Title: Vibrio natriegens proteome in bioreactor culture at 37 °C versus 20 °C, lowest salinity

Vibrio natriegens is a fast-growing salt marsh bacterium being developed as a host for synthetic biology. Cultures were grown in bioreactors across a grid of temperatures and salinities to map how the cells adapt. Here, cells grown at 37 °C are compared with cells grown at 20 °C, both at the lowest salinity level tested and sampled at the second time point.

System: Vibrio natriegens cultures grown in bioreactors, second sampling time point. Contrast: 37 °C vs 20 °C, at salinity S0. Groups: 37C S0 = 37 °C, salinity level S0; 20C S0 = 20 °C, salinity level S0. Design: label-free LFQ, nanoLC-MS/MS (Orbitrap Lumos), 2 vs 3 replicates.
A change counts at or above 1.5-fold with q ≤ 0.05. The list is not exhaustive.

Of 503 proteins compared, 60 were higher and 47 lower in “37C S0” than in “20C S0”.

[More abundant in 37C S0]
gene	protein_name	fold_change	same_direction_in
grcA	Autonomous glycyl radical cofactor	190x	2/2
BA894_05570	Formate acetyltransferase	37x	2/2
BA894_10605	Aldehyde-alcohol dehydrogenase	28x	2/2
BA894_02475	Periplasmic serine endoprotease DegP-like	26x	2/2
htpG	Chaperone protein HtpG	25x	2/2
BA894_16670	Glutathione-dependent disulfide-bond oxidoreductase	7.3x	2/2
dnaK	Chaperone protein DnaK	5.9x	2/2
groL	60 kDa chaperonin	5.4x	2/2
metE	5-methyltetrahydropteroyltriglutamate--homocysteine methyltransferase	5.4x	2/2
BA894_00080	Quinone oxidoreductase	5.1x	2/2
grpE	Protein GrpE	4.6x	2/2
dnaJ	Chaperone protein DnaJ	4.3x	2/2
BA894_13960	Acetylglutamate kinase	3.9x	2/2
BA894_13730	Aspartokinase	3.9x	2/2
BA894_09545	Saccharopine dehydrogenase	3.8x	2/2
BA894_04930	Isochorismate synthase	3.8x	2/2
BA894_18135	Probable transcriptional regulatory protein BA894_18135	3.8x	2/2
pgi	Glucose-6-phosphate isomerase	3.8x	2/2
pgk	Phosphoglycerate kinase	3.5x	2/2
potD	Putrescine-binding periplasmic protein	3.4x	2/2
BA894_04960	Colicin I receptor	3x	2/2
BA894_05310	Lipo-like protein	2.8x	2/2
asnS	Asparagine--tRNA ligase	2.8x	2/2
BA894_13985	Methylenetetrahydrofolate reductase	2.8x	2/2
BA894_02310	Lipoprotein	2.7x	2/2
eno	Enolase	2.7x	2/2
BA894_10200	Phosphate acetyltransferase	2.3x	2/2
metAS	Homoserine O-succinyltransferase	2.3x	2/2
BA894_10825	Glyceraldehyde-3-phosphate dehydrogenase	2.3x	2/2
argG	Argininosuccinate synthase	2.2x	2/2
serC	Phosphoserine aminotransferase	2.1x	2/2
BA894_02235	Pyruvate kinase	2.1x	2/2
BA894_13990	Bifunctional aspartate kinase/homoserine dehydrogenase II	2.1x	2/2
efp	Elongation factor P	2.1x	2/2
kdsA	2-dehydro-3-deoxyphosphooctonate aldolase	2.1x	2/2
pfkA	ATP-dependent 6-phosphofructokinase	2.1x	2/2
gpmI	2,3-bisphosphoglycerate-independent phosphoglycerate mutase	2x	2/2
BA894_04290	Cysteine synthase	1.9x	2/2
hslU	ATP-dependent protease ATPase subunit HslU	1.9x	2/2
BA894_04285	PTS sugar transporter	1.9x	2/2
BA894_03000	Energy-dependent translational throttle protein EttA	1.8x	2/2
BA894_06695	Thioredoxin reductase	1.8x	2/2
BA894_09375	Aromatic amino acid aminotransferase	1.8x	2/2
tyrS	Tyrosine--tRNA ligase	1.7x	2/2
BA894_19325	Ligand-gated channel	1.7x	2/2
leuA	2-isopropylmalate synthase	1.7x	2/2
BA894_04280	Phosphoenolpyruvate-protein phosphotransferase	1.7x	2/2
BA894_13095	Class II fructose-bisphosphate aldolase	1.7x	2/2
BA894_17335	Uncharacterized protein	1.7x	2/2
asd	Aspartate-semialdehyde dehydrogenase	1.7x	2/2
ppc	Phosphoenolpyruvate carboxylase	1.6x	2/2
BA894_04275	PTS glucose transporter subunit IIA	1.6x	2/2
tig	Trigger factor	1.6x	2/2

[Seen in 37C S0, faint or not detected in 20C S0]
gene	protein_name	replicates_detected
groES	10 kDa chaperonin	2/2
BA894_00030	Heat-shock protein Hsp20	2/2
BA894_22335	Formate transporter FocA	2/2
tolB	Protein TolB	2/2
BA894_13075	Oxidative stress defense protein	2/2
BA894_08410	Aspartate kinase	2/2
BA894_05550	UPF0304 protein BA894_05550	2/2

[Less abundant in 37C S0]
symbol	name	fold_change	same_direction_in
BA894_23990	Cold-shock protein	44x	2/2
BA894_09475	Peptidase	36x	2/2
deaD	ATP-dependent RNA helicase DeaD	8.3x	2/2
BA894_00705	GTP-binding protein TypA	5.5x	2/2
BA894_20480	Cold-shock protein	4.7x	2/2
BA894_12395	Uncharacterized protein	4.2x	2/2
rimK	Probable alpha-L-glutamate ligase	4x	2/2
thiC	Phosphomethylpyrimidine synthase	4x	2/2
pnp	Polyribonucleotide nucleotidyltransferase	3.7x	2/2
BA894_17755	ABC transporter ATP-binding protein	3.5x	2/2
BA894_16660	Peroxiredoxin	3.5x	2/2
BA894_04625	Succinate dehydrogenase flavoprotein subunit	3.5x	2/2
BA894_23380	ABC transporter substrate-binding protein	3x	2/2
sucD	Succinate--CoA ligase	3x	2/2
BA894_07115	Iron ABC transporter substrate-binding protein	2.9x	2/2
purR	HTH-type transcriptional repressor PurR	2.9x	2/2
BA894_17760	Aminopyrimidine aminohydrolase	2.7x	2/2
mdh	Malate dehydrogenase	2.6x	2/2
erpA	Iron-sulfur cluster insertion protein ErpA	2.4x	2/2
srmB	ATP-dependent RNA helicase SrmB	2.3x	2/2
bamA	Outer membrane protein assembly factor BamA	2.3x	2/2
BA894_03260	Inositol-1-monophosphatase	2.3x	2/2
BA894_15290	Uncharacterized protein	2.3x	2/2
infB	Translation initiation factor IF-2	2.3x	2/2
BA894_02500	Ubiquinol-cytochrome c reductase iron-sulfur subunit	2.3x	2/2
yidC	Membrane protein insertase YidC	2.2x	2/2
BA894_16260	TRAP ABC transporter substrate-binding protein	2.2x	2/2
BA894_02690	Glutamate synthase	2.1x	2/2
BA894_02230	Acetolactate synthase small subunit	2.1x	2/2
maeA	NAD-dependent malic enzyme	2.1x	2/2
cysH	Phosphoadenosine phosphosulfate reductase	2.1x	2/2
BA894_04635	2-oxoglutarate dehydrogenase E1 component	2x	2/2
fbp	Fructose-1,6-bisphosphatase class 1	1.9x	2/2
BA894_12645	Dihydrolipoyl dehydrogenase	1.9x	2/2
rho	Transcription termination factor Rho	1.9x	2/2
BA894_02695	Glutamate synthase large subunit	1.8x	2/2
BA894_15205	Thioredoxin	1.7x	2/2
iscS	Cysteine desulfurase IscS	1.6x	2/2

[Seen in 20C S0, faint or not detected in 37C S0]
gene	description	replicates_detected
BA894_16640	Cold-shock protein	3/3
rhlE	ATP-dependent RNA helicase RhlE	3/3
der		3/3
BA894_07765	ABC-F family ATPase	3/3
BA894_02510	Cytochrome C	3/3
BA894_13455	BolA family transcriptional regulator	3/3
rhlB	ATP-dependent RNA helicase RhlB	3/3
BA894_18375	Glutathione peroxidase	3/3
map	Methionine aminopeptidase	3/3

Warmer growth raises the classic heat-shock chaperones, including DnaK, DnaJ, GrpE, GroEL, GroES, HtpG, an Hsp20 and the DegP-like protease, while cold-shock proteins and RNA helicases such as DeaD, RhlB and RhlE, along with polynucleotide phosphorylase, are lower or not detected. The pyruvate formate-lyase system (formate acetyltransferase and its GrcA radical cofactor, the formate transporter FocA) and the aldehyde-alcohol dehydrogenase rise sharply, while succinate dehydrogenase, succinyl-CoA ligase and malate dehydrogenase fall, pointing to a shift toward fermentative metabolism. That shift could reflect lower oxygen in faster-growing cultures rather than temperature itself, because cultures sampled at the same time point may differ in growth phase.